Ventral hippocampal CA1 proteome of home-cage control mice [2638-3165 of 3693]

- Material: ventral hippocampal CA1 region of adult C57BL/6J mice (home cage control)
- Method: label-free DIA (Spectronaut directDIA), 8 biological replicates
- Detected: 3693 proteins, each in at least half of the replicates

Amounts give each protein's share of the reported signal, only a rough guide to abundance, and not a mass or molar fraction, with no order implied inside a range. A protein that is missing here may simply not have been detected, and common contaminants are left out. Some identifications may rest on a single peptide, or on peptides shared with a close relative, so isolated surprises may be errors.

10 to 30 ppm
Mth938 domain-containing protein (Aamdc); ATP-binding cassette sub-family D member 3 (Abcd3); sn-1-specific diacylglycerol lipase ABHD11 (Abhd11); Alpha/beta hydrolase domain-containing protein 17B (Abhd17b); Tyrosine-protein kinase ABL2 (Abl2); Acetyl-CoA carboxylase 1 (Acaca); Short-chain specific acyl-CoA dehydrogenase, mitochondrial (Acads); Aggrecan core protein (Acan); Angiotensin-converting enzyme (Ace); Acetylcholinesterase (Ache); Acyl-coenzyme A thioesterase 1 (Acot1); Acyl-coenzyme A thioesterase 2, mitochondrial (Acot2); Peroxisomal acyl-coenzyme A oxidase 1 (Acox1); Long-chain-fatty-acid--CoA ligase 4 (Acsl4); Acetyl-coenzyme A synthetase 2-like, mitochondrial (Acss1); Acylphosphatase-2 (Acyp2); Adhesion G protein-coupled receptor A1 (Adgra1); Adhesion G protein-coupled receptor B1 (Adgrb1); Adhesion G protein-coupled receptor B3 (Adgrb3); 2-aminoethanethiol dioxygenase (Ado).
ADP-dependent glucokinase (Adpgk); Proteasomal ubiquitin receptor ADRM1 (Adrm1); Afadin (Afdn); Arf-GAP with GTPase, ANK repeat and PH domain-containing protein 1 (Agap1); Arf-GAP domain and FG repeat-containing protein 1 (Agfg1); Protein argonaute-1 (Ago1); Axin interactor, dorsalization-associated protein (Aida); Aldose reductase-related protein 2 (Akr1b8); RAC-alpha serine/threonine-protein kinase (Akt1); RAC-gamma serine/threonine-protein kinase (Akt3); APC membrane recruitment protein 2 (Amer2); Rabankyrin-5 (Ankfy1); Ankyrin repeat and MYND domain-containing protein 2 (Ankmy2); Serine/threonine-protein phosphatase 6 regulatory ankyrin repeat subunit A (Ankrd28); Methylthioribulose-1-phosphate dehydratase (Apip); Amyloid beta precursor like protein 2 (Aplp2); DCC-interacting protein 13-beta (Appl2); Rho GTPase-activating protein 21 (Arhgap21); Rho GTPase-activating protein 5 (Arhgap5); Rho guanine nucleotide exchange factor 12 (Arhgef12).
Rho guanine nucleotide exchange factor 6 (Arhgef6); E3 ubiquitin-protein ligase ARIH1 (Arih1); ADP-ribosylation factor-like protein 2 (Arl2); Armadillo repeat-containing protein 1 (Armc1); Armadillo repeat-containing protein 6 (Armc6); Armadillo repeat-containing X-linked protein 3 (Armcx3); Arylsulfatase A (Arsa); Arf-GAP with SH3 domain, ANK repeat and PH domain-containing protein 2 (Asap2); Autophagy protein 5 (Atg5); Copper transport protein ATOX1 (Atox1); Endoplasmic reticulum transmembrane helix translocase (Atp13a1); V-type proton ATPase subunit S1 (Atp6ap1); Attractin (Atrn); Branched-chain alpha-ketoacid dehydrogenase kinase (Bckdk); Dual E2 ubiquitin-conjugating enzyme/E3 ubiquitin-protein ligase BIRC6 (Birc6); Flavin reductase (NADPH) (Blvrb); BolA-like protein 1 (Bola1); Bisphosphoglycerate mutase (Bpgm); Lys-63-specific deubiquitinase BRCC36 (Brcc3); BMP/retinoic acid-inducible neural-specific protein 1 (Brinp1).
BTB/POZ domain-containing protein 8 (Btbd8); Complement C1q tumor necrosis factor-related protein 4 (C1qtnf4); Carbonic anhydrase 14 (Ca14); Voltage-dependent P/Q-type calcium channel subunit alpha-1A (Cacna1a); Voltage-dependent N-type calcium channel subunit alpha-1B (Cacna1b); Voltage-dependent L-type calcium channel subunit beta-3 (Cacnb3); Multifunctional protein CAD (Cad); Calcium-binding and coiled-coil domain-containing protein 1 (Calcoco1); Calumenin (Calu); Calmodulin-regulated spectrin-associated protein 1 (Camsap1); Calmodulin-regulated spectrin-associated protein 2 (Camsap2); Calpain-1 catalytic subunit (Capn1); Calcium-regulated heat stable protein 1 (Carhsp1); Probable cysteine--tRNA ligase, mitochondrial (Cars2); Caveolin-1 (Cav1); Caveolae-associated protein 1 (Cavin1); Voltage-dependent calcium channel beta subunit-associated regulatory protein (Cbarp); Chromobox protein homolog 5 (Cbx5); Cell division cycle and apoptosis regulator protein 1 (Ccar1); Coiled-coil domain-containing protein 127 (Ccdc127).
Coiled-coil domain-containing protein 136 (Ccdc136); PAT complex subunit CCDC47 (Ccdc47); Coiled-coil domain-containing protein 92 (Ccdc92); Copper chaperone for superoxide dismutase (Ccs); ADP-ribosyl cyclase/cyclic ADP-ribose hydrolase 1 (Cd38); Serine/threonine-protein kinase MRCK alpha (Cdc42bpa); Cdc42 effector protein 4 (Cdc42ep4); CDC42 small effector protein 2 (Cdc42se2); Cell division cycle 5-like protein (Cdc5l); Cyclin-dependent kinase 14 (Cdk14); Cyclin-dependent kinase 17 (Cdk17); Phosphatidate cytidylyltransferase 1 (Cds1); Protein CDV3 (Cdv3); Centrin-2 (Cetn2); Craniofacial development protein 1 (Cfdp1); Chitinase domain-containing protein 1 (Chid1); Rab proteins geranylgeranyltransferase component A 1 (Chm); Chromatin target of PRMT1 protein (Chtop); Cold-inducible RNA-binding protein (Cirbp); H(+)/Cl(-) exchange transporter 6 (Clcn6).
Claudin-10 (Cldn10); Calmin (Clmn); Mitochondrial disaggregase (Clpb); ATP-dependent clpX-like chaperone, mitochondrial (Clpx); Clustered mitochondria protein homolog (Cluh); Clavesin-2 (Clvs2); CCHC-type zinc finger nucleic acid binding protein (Cnbp); Metal transporter CNNM2 (Cnnm2); CCR4-NOT transcription complex subunit 1 (Cnot1); CCR4-NOT transcription complex subunit 9 (Cnot9); Cannabinoid receptor 1 (Cnr1); COMM domain-containing protein 3 (Commd3); COMM domain-containing protein 9 (Commd9); Coatomer subunit gamma-2 (Copg2); Ubiquinone biosynthesis monooxygenase COQ6, mitochondrial (Coq6); NADPH-dependent 3-demethoxyubiquinone 3-hydroxylase, mitochondrial (Coq7); Carboxypeptidase M (Cpm); Oxygen-dependent coproporphyrinogen-III oxidase, mitochondrial (Cpox); Serine/threonine-protein phosphatase CPPED1 (Cpped1); Carnitine O-palmitoyltransferase 2, mitochondrial (Cpt2).
Corticotropin-releasing factor-binding protein (Crhbp); Quinone oxidoreductase-like protein 2 (Cryzl2); Casein kinase I isoform epsilon (Csnk1e); Cullin-4A (Cul4a); Cullin-4B (Cul4b); Disheveled-associated activator of morphogenesis 2 (Daam2); Disabled homolog 2-interacting protein (Dab2ip); DCN1-like protein 2 (Dcun1d2); Triacylglycerol hydrolase DDHD2 (Ddhd2); Protein DDI1 homolog 2 (Ddi2); ATP-dependent RNA helicase DDX19A (Ddx19a); ATP-dependent RNA helicase DDX42 (Ddx42); D-glutamate cyclase, mitochondrial (Dglucy); Deoxyguanosine kinase, mitochondrial (Dguok); Trans-1,2-dihydrobenzene-1,2-diol dehydrogenase (Dhdh); Dehydrogenase/reductase SDR family member 7B (Dhrs7b); ATP-dependent RNA helicase DHX30 (Dhx30); DIS3-like exonuclease 2 (Dis3l2); H/ACA ribonucleoprotein complex subunit DKC1 (Dkc1); DnaJ homolog subfamily C member 7 (Dnajc7).
Dynein axonemal light chain 1 (Dnal1); Delta and Notch-like epidermal growth factor-related receptor (Dner); Dedicator of cytokinesis protein 3 (Dock3); Dedicator of cytokinesis protein 9 (Dock9); Dolichol-phosphate mannosyltransferase subunit 1 (Dpm1); Dipeptidyl peptidase 2 (Dpp7); Desmoplakin (Dsp); Dystonin (Dst); tRNA-dihydrouridine(47) synthase [NAD(P)(+)]-like (Dus3l); Proteasome adapter and scaffold protein ECM29 (Ecpas); Enhancer of mRNA-decapping protein 4 (Edc4); Eukaryotic translation elongation factor 1 epsilon-1 (Eef1e1); Translation initiation factor eIF2B subunit beta (Eif2b2); Translation initiation factor eIF2B subunit delta (Eif2b4); Translation initiation factor eIF2B subunit epsilon (Eif2b5); Eukaryotic translation initiation factor 3 subunit G (Eif3g); Engulfment and cell motility protein 1 (Elmo1); ELMO domain-containing protein 1 (Elmod1); Elongator complex protein 2 (Elp2); ER membrane protein complex subunit 3 (Emc3).
Endoplasmic reticulum membrane protein complex subunit 7 (Emc7); Echinoderm microtubule-associated protein-like 1 (Eml1); Epidermal growth factor receptor substrate 15 (Eps15); Enhancer of rudimentary homolog (Erh); Endoplasmic reticulum lectin 1 (Erlec1); Ermin (Ermn); ERO1-like protein alpha (Ero1a); Extended synaptotagmin-1 (Esyt1); Extended synaptotagmin-2 (Esyt2); Ena/VASP-like protein (Evl); Tissue factor (F3); Protein FAM131B (Fam131b); Soluble lamin-associated protein of 75 kDa (Fam169a); Protein FAM171B (Fam171b); Protein FAM241B (Fam241b); Protein FAM91A1 (Fam91a1); Protein FAM98A (Fam98a); RNA 2'-O-methyltransferase FBLL1 (Fbll1); F-box only protein 21 (Fbxo21); F-box only protein 3 (Fbxo3).
F-box only protein 6 (Fbxo6); F-box only protein 7 (Fbxo7); NADPH:adrenodoxin oxidoreductase, mitochondrial (Fdxr); Fibrinogen beta chain (Fgb); Fibroblast growth factor 1 (Fgf1); Fibroblast growth factor 12 (Fgf12); Four and a half LIM domains protein 2 (Fhl2); Peptidyl-prolyl cis-trans isomerase FKBP5 (Fkbp5); Formin-2 (Fmn2); Formin-like protein 1 (Fmnl1); Formin-like protein 2 (Fmnl2); Formin-binding protein 1 (Fnbp1); FSD1-like protein (Fsd1l); Alpha-ketoglutarate-dependent dioxygenase FTO (Fto); RNA-binding protein FXR1 (Fxr1); RNA-binding protein FXR2 (Fxr2); UAP56-interacting factor (Fyttd1); Glucose-6-phosphatase 3 (G6pc3); Gamma-aminobutyric acid receptor subunit alpha-3 (Gabra3); N-acetylgalactosamine kinase (Galk2).
Transcriptional repressor p66-beta (Gatad2b); Glycine amidinotransferase, mitochondrial (Gatm); Non-lysosomal glucosylceramidase (Gba2); 2-amino-3-ketobutyrate coenzyme A ligase, mitochondrial (Gcat); Golgi to ER traffic protein 4 homolog (Get4); GDP-L-fucose synthase (Gfus); Glucose-induced degradation protein 8 homolog (Gid8); Golgin subfamily A member 7 (Golga7); G protein-regulated inducer of neurite outgrowth 3 (Gprin3); G-protein-signaling modulator 1 (Gpsm1); Alanine aminotransferase 2 (Gpt2); Glutamate receptor ionotropic, kainate 2 (Grik2); Glutathione S-transferase Mu 7 (Gstm7); Intracellular hyaluronan-binding protein 4 (Habp4); E3 ubiquitin-protein ligase HACE1 (Hace1); Protein deacetylase HDAC6 (Hdac6); 5'-deoxynucleotidase HDDC2 (Hddc2); Beta-hexosaminidase subunit alpha (Hexa); Huntingtin-interacting protein 1 (Hip1); Hsp70-binding protein 1 (Hspbp1).
Isoamyl acetate-hydrolyzing esterase 1 homolog (Iah1); Iron-sulfur cluster assembly factor IBA57, mitochondrial (Iba57); Immunoglobulin-binding protein 1 (Igbp1); IgLON family member 5 (Iglon5); Protein turtle homolog B (Igsf9b); 2-hydroxyacyl-CoA lyase 2 (Ilvbl); Inverted formin-2 (Inf2); Phosphatidylinositide phosphatase SAC2 (Inpp5f); Importin-11 (Ipo11); IQ motif and SEC7 domain-containing protein 3 (Iqsec3); Isochorismatase domain-containing protein 1 (Isoc1); Potassium voltage-gated channel subfamily B member 1 (Kcnb1); Voltage-gated potassium channel KCNC3 (Kcnc3); G protein-activated inward rectifier potassium channel 1 (Kcnj3); G protein-activated inward rectifier potassium channel 2 (Kcnj6); Kinesin-like protein KIF3A (Kif3a); Kinesin-like protein KIF3B (Kif3b); KIF-binding protein (Kifbp); Importin subunit alpha-5 (Kpna1); Importin subunit alpha-3 (Kpna4).
Importin subunit alpha-7 (Kpna6); Kinectin (Ktn1); Kynurenine--oxoglutarate transaminase 1 (Kyat1); Laminin subunit gamma-1 (Lamc1); Ragulator complex protein LAMTOR2 (Lamtor2); Ragulator complex protein LAMTOR3 (Lamtor3); Probable leucine--tRNA ligase, mitochondrial (Lars2); Leucine-rich repeat LGI family member 3 (Lgi3); Legumain (Lgmn); Protein ERGIC-53 (Lman1); Serine/threonine-protein kinase LMTK3 (Lmtk3); Leucyl-cystinyl aminopeptidase (Lnpep); Lysophosphatidylcholine acyltransferase 1 (Lpcat1); Acyl-CoA:lysophosphatidylglycerol acyltransferase 1 (Lpgat1); Leucine-rich repeat-containing protein 40 (Lrrc40); Leucine-rich repeat transmembrane neuronal protein 2 (Lrrtm2); U6 snRNA-associated Sm-like protein LSm2 (Lsm2); Ly6/PLAUR domain-containing protein 1 (Lypd1); LysM and putative peptidoglycan-binding domain-containing protein 2 (Lysmd2); Leucine zipper putative tumor suppressor 3 (Lzts3).
Membrane-associated guanylate kinase, WW and PDZ domain-containing protein 3 (Magi3); Dual specificity mitogen-activated protein kinase kinase 7 (Map2k7); Mitogen-activated protein kinase 8 (Mapk8); E3 ubiquitin-protein ligase MARCHF5 (Marchf5); MAP/microtubule affinity-regulating kinase 4 (Mark4); Methionine--tRNA ligase, mitochondrial (Mars2); Microtubule-associated serine/threonine-protein kinase 1 (Mast1); Megakaryocyte-associated tyrosine-protein kinase (Matk); Cell surface glycoprotein MUC18 (Mcam); Malonyl-CoA-acyl carrier protein transacylase, mitochondrial (Mcat); Methionine aminopeptidase 1 (Metap1); Methionine aminopeptidase 2 (Metap2); Methyltransferase-like 26 (Mettl26); Major facilitator superfamily domain-containing protein 6 (Mfsd6); Mitoguardin 2 (Miga2); Multiple inositol polyphosphate phosphatase 1 (Minpp1); Mitochondrial intermediate peptidase (Mipep); Protein MIX23 (Mix23); Target of rapamycin complex subunit LST8 (Mlst8); Mannosyl-oligosaccharide glucosidase (Mogs).
Methylthioribose-1-phosphate isomerase (Mri1); Large ribosomal subunit protein uL1m (Mrpl1); Large ribosomal subunit protein uL10m (Mrpl10); Large ribosomal subunit protein uL16m (Mrpl16); Large ribosomal subunit protein uL18m (Mrpl18); Large ribosomal subunit protein uL22m (Mrpl22); Large ribosomal subunit protein uL23m (Mrpl23); Large ribosomal subunit protein mL40 (Mrpl40); Large ribosomal subunit protein mL45 (Mrpl45); Small ribosomal subunit protein uS17m (Mrps17); Small ribosomal subunit protein mS40 (Mrps18b); Small ribosomal subunit protein uS2m (Mrps2); Small ribosomal subunit protein mS22 (Mrps22); Small ribosomal subunit protein uS7m (Mrps7); Small ribosomal subunit protein uS9m (Mrps9); RNA-binding protein Musashi homolog 2 (Msi2); Mitochondrial peptide methionine sulfoxide reductase (Msra); Mevalonate kinase (Mvk); MYG1 exonuclease (Myg1); Myosin-11 (Myh11).
Nucleosome assembly protein 1-like 5 (Nap1l5); Arginine-hydroxylase NDUFAF5, mitochondrial (Ndufaf5); Nidogen-1 (Nid1); Neuroligin 4-like (Nlgn4l); Nuclear receptor-binding protein (Nrbp1); Nardilysin (Nrdc); Neuropilin-1 (Nrp1); Neurexin-2 (Nrxn2); 5'(3')-deoxyribonucleotidase, mitochondrial (Nt5m); N-terminal Xaa-Pro-Lys N-methyltransferase 1 (Ntmt1); Nucleobindin-2 (Nucb2); NudC domain-containing protein 1 (Nudcd1); NudC domain-containing protein 2 (Nudcd2); ADP-sugar pyrophosphatase (Nudt5); Nuclear pore complex protein Nup54 (Nup54); Noelin-2 (Olfm2); Oxysterol-binding protein-related protein 2 (Osbpl2); Oxysterol-binding protein-related protein 8 (Osbpl8); Oxysterol-binding protein-related protein 9 (Osbpl9); Mitochondrial import inner membrane translocase subunit TIM16 (Pam16).
4'-phosphopantetheine phosphatase (Pank4); Protein PBDC1 (Pbdc1); 2',5'-phosphodiesterase 12 (Pde12); 3',5'-cyclic-AMP phosphodiesterase 4D (Pde4d); PDZ and LIM domain protein 5 (Pdlim5); Peroxisomal biogenesis factor 19 (Pex19); 6-phosphofructo-2-kinase/fructose-2,6-bisphosphatase 2 (Pfkfb2); CDP-diacylglycerol--glycerol-3-phosphate 3-phosphatidyltransferase, mitochondrial (Pgs1); Phagosome assembly factor 1 (Phaf1); Phosphorylase b kinase regulatory subunit beta (Phkb); Phosphoethanolamine/phosphocholine phosphatase (Phospho1); GPI-anchor transamidase (Pigk); GPI-anchor transamidase component PIGS (Pigs); Phosphatidylinositol 3-kinase regulatory subunit alpha (Pik3r1); Type 1 phosphatidylinositol 4,5-bisphosphate 4-phosphatase (Pip4p1); Perilipin-3 (Plin3); Plexin-B2 (Plxnb2); Probable thioesterase PNKD (Pnkd); Polyribonucleotide nucleotidyltransferase 1, mitochondrial (Pnpt1); Polymerase delta-interacting protein 3 (Poldip3).
Protein O-linked-mannose beta-1,4-N-acetylglucosaminyltransferase 2 (Pomgnt2); Peptidyl-prolyl cis-trans isomerase-like 1 (Ppil1); E3 ubiquitin-protein ligase PPP1R11 (Ppp1r11); Protein phosphatase 1 regulatory subunit 21 (Ppp1r21); Serine/threonine-protein phosphatase 2A 55 kDa regulatory subunit B delta isoform (Ppp2r2d); Serine/threonine-protein phosphatase 6 regulatory subunit 3 (Ppp6r3); Phosphatidylinositol 3,4,5-trisphosphate-dependent Rac exchanger 1 protein (Prex1); Prickle-like protein 2 (Prickle2); 5'-AMP-activated protein kinase subunit beta-2 (Prkab2); Interferon-inducible double-stranded RNA-dependent protein kinase activator A (Prkra); Protein arginine N-methyltransferase 8 (Prmt8); Periaxin (Prx); Proteasome activator complex subunit 2 (Psme2); Phosphatidylserine synthase 1 (Ptdss1); Phosphatidylinositol 3,4,5-trisphosphate 3-phosphatase and dual-specificity protein phosphatase PTEN (Pten); Pleiotrophin (Ptn); Protein tyrosine phosphatase type IVA 2 (Ptp4a2); Phosphatidylglycerophosphatase and protein-tyrosine phosphatase 1 (Ptpmt1); Tyrosine-protein phosphatase non-receptor type 5 (Ptpn5); Receptor-type tyrosine-protein phosphatase alpha (Ptpra).
Receptor-type tyrosine-protein phosphatase-like N (Ptprn); Receptor-type tyrosine-protein phosphatase N2 (Ptprn2); Peptidyl-tRNA hydrolase 2, mitochondrial (Ptrh2); Pregnancy zone protein (Pzp); Protein Njmu-R1 (Q9CYI0); Mitochondrial protein C2orf69 homolog (Q9D9H8); KH domain-containing RNA-binding protein QKI (Qki); Glutamyl-tRNA(Gln) amidotransferase subunit A, mitochondrial (Qrsl1); Rab11 family-interacting protein 5 (Rab11fip5); Ras-related protein Rab-24 (Rab24); Ras-related protein Rab-2B (Rab2b); Ras-related protein Rab-30 (Rab30); Ras-related protein Rab-31 (Rab31); Rab5 GDP/GTP exchange factor (Rabgef1); UV excision repair protein RAD23 homolog A (Rad23a); Ras-related protein Ral-B (Ralb); Ral GTPase-activating protein subunit alpha-1 (Ralgapa1); Ral GTPase-activating protein subunit beta (Ralgapb); Ran-binding protein 9 (Ranbp9); Ras-related protein Rap-2c (Rap2c).
Histone-binding protein RBBP4 (Rbbp4); RNA binding protein fox-1 homolog 1 (Rbfox1); RNA binding protein fox-1 homolog 3 (Rbfox3); RNA binding motif protein, X-linked-like-1 (Rbmxl1); Regulator of chromosome condensation (Rcc1); Retinol dehydrogenase 11 (Rdh11); RELT-like protein 2 (Rell2); Reticulophagy regulator 2 (Retreg2); Regulator of G-protein signaling 10 (Rgs10); Rho-related GTP-binding protein RhoC (Rhoc); Mitochondrial Rho GTPase 2 (Rhot2); Retinaldehyde-binding protein 1 (Rlbp1); E3 ubiquitin-protein ligase RNF126 (Rnf126); RNA-binding protein Ro60 (RO60); Protein XRP2 (Rp2); Large ribosomal subunit protein eL29 (Rpl29); Regulation of nuclear pre-mRNA domain-containing protein 1B (Rprd1b); Ubiquitin-ribosomal protein eS31 fusion protein (Rps27a); Ribosome-binding protein 1 (Rrbp1); Reticulon-4 receptor-like 2 (Rtn4rl2).
RUN domain-containing protein 3A (Rundc3a); Protein S100-A16 (S100a16); Serine--tRNA ligase, mitochondrial (Sars2); Lysosome membrane protein 2 (Scarb2); Secretogranin-3 (Scg3); Scrapie-responsive protein 1 (Scrg1); Syntenin-1 (Sdcbp); SEC23-interacting protein (Sec23ip); Protein transport protein Sec61 subunit alpha isoform 1 (Sec61a1); Nucleoporin SEH1 (Seh1l); Selenoprotein F (Selenof); Protein adenylyltransferase SelO, mitochondrial (Selenoo); Semaphorin-7A (Sema7a); Selenide, water dikinase 1 (Sephs1); Serine protease inhibitor A3K (Serpina3k); Neuroserpin (Serpini1); SEC14 domain and spectrin repeat-containing protein 1 (Sestd1); Splicing factor 3A subunit 1 (Sf3a1); Splicing factor 3B subunit 4 (Sf3b4); SH2B adapter protein 1 (Sh2b1).
Serine hydroxymethyltransferase, mitochondrial (Shmt2); Leucine-rich repeat protein SHOC-2 (Shoc2); Protein Shroom2 (Shroom2); Signal-induced proliferation-associated 1-like protein 1 (Sipa1l1); NAD-dependent protein deacylase sirtuin-5, mitochondrial (Sirt5); Solute carrier family 12 member 9 (Slc12a9); Excitatory amino acid transporter 3 (Slc1a1); Solute carrier family 22 member 17 (Slc22a17); Mitochondrial carnitine/acylcarnitine carrier protein (Slc25a20); Proton-coupled zinc antiporter SLC30A9, mitochondrial (Slc30a9); Zinc transporter SLC39A7 (Slc39a7); Band 3 anion transport protein (Slc4a1); Electroneutral sodium bicarbonate exchanger 1 (Slc4a8); Vacuolar-sorting protein SNF8 (Snf8); C-Jun-amino-terminal kinase-interacting protein 4 (Spag9); Spastin (Spast); Cytospin-B (Specc1); Testican-1 (Spock1); Sequestosome-1 (Sqstm1); Signal recognition particle 14 kDa protein (Srp14).
Signal recognition particle receptor subunit beta (Srprb); Serrate RNA effector molecule homolog (Srrt); FACT complex subunit SSRP1 (Ssrp1); Serine/threonine-protein kinase STK11 (Stk11); Serine/threonine-protein kinase 24 (Stk24); Serine/threonine-protein kinase 32C (Stk32c); Syntaxin-binding protein 6 (Stxbp6); ATP-dependent RNA helicase SUPV3L1, mitochondrial (Supv3l1); Nesprin-1 (Syne1); Synergin gamma (Synrg); Synaptotagmin-17 (Syt17); Translational activator of cytochrome c oxidase 1 (Taco1); Protein TANC2 (Tanc2); Transport and Golgi organization 2 homolog (Tango2); Serine/threonine-protein kinase TAO1 (Taok1); Serine/threonine-protein kinase TAO2 (Taok2); TBC1 domain family member 13 (Tbc1d13); TBC1 domain family member 17 (Tbc1d17); Tubulin-specific chaperone A (Tbca); Tubulin-specific chaperone D (Tbcd).
Tubulin-specific chaperone cofactor E-like protein (Tbcel); Transcription elongation regulator 1 (Tcerg1); Teneurin-3 (Tenm3); Teneurin-4 (Tenm4); THUMP domain-containing protein 1 (Thumpd1); Nucleolysin TIAR (Tial1); Rho guanine nucleotide exchange factor TIAM1 (Tiam1); Tight junction protein 2 (Tjp2); Triokinase/FMN cyclase (Tkfc); Transmembrane protein 163 (Tmem163); Tropomodulin-1 (Tmod1); Tenascin (Tnc); Traf2 and NCK-interacting protein kinase (Tnik); Transportin-3 (Tnpo3); Trophoblast glycoprotein (Tpbg); Tropomyosin alpha-4 chain (Tpm4); Nucleoprotein TPR (Tpr); EKC/KEOPS complex subunit Tprkb (Tprkb); TNF receptor-associated factor 3 (Traf3); Trafficking protein particle complex subunit 11 (Trappc11).
Trafficking protein particle complex subunit 14 (Trappc14); Trafficking protein particle complex subunit 2 (Trappc2); Thyrotropin-releasing hormone-degrading ectoenzyme (Trhde); Transient receptor potential cation channel subfamily V member 2 (Trpv2); Hamartin (Tsc1); Translin-associated protein X (Tsnax); Thiosulfate sulfurtransferase/rhodanese-like domain-containing protein 3 (Tstd3); Tetratricopeptide repeat protein 19, mitochondrial (Ttc19); Tetratricopeptide repeat protein 38 (Ttc38); Protein tweety homolog 3 (Ttyh3); Thioredoxin, mitochondrial (Txn2); Splicing factor U2AF 35 kDa subunit (U2af1); UDP-N-acetylhexosamine pyrophosphorylase (Uap1); Ubiquitin-conjugating enzyme E2 D1 (Ube2d1); Ubiquitin-conjugating enzyme E2 H (Ube2h); Ubiquitin-conjugating enzyme E2 variant 1 (Ube2v1); Ubiquitin conjugation factor E4 B (Ube4b); Nucleolar transcription factor 1 (Ubtf); UBX domain-containing protein 1 (Ubxn1); Ubiquitin carboxyl-terminal hydrolase isozyme L3 (Uchl3).
Netrin receptor UNC5A (Unc5a); Uracil phosphoribosyltransferase homolog (Uprt); Ubiquinol-cytochrome c reductase complex assembly factor 1 (Uqcc1); Ubiquinol-cytochrome c reductase complex assembly factor 2 (Uqcc2); Ubiquitin carboxyl-terminal hydrolase 11 (Usp11); Ubiquitin carboxyl-terminal hydrolase 19 (Usp19); Ubiquitin carboxyl-terminal hydrolase 47 (Usp47); Vesicle-associated membrane protein 4 (Vamp4); Vacuolar protein sorting-associated protein 11 homolog (Vps11); Vacuolar protein sorting-associated protein 26C (Vps26c); Vacuolar protein-sorting-associated protein 36 (Vps36); Vacuolar protein sorting-associated protein 37C (Vps37c); WASH complex subunit 4 (Washc4); WASH complex subunit 5 (Washc5); WW domain-binding protein 11 (Wbp11); WD repeat-containing protein 26 (Wdr26); WD repeat-containing protein 91 (Wdr91); Serine/threonine-protein kinase WNK2 (Wnk2); Xaa-Pro aminopeptidase 3 (Xpnpep3); Y-box-binding protein 1 (Ybx1).
Protein YIF1B (Yif1b); YjeF N-terminal domain-containing protein 3 (Yjefn3); YLP motif-containing protein 1 (Ylpm1); Palmitoyltransferase ZDHHC5 (Zdhhc5); Protein zer-1 homolog (Zer1); Zinc finger FYVE domain-containing protein 1 (Zfyve1); Zinc finger protein 428 (Znf428); Zyxin (Zyx).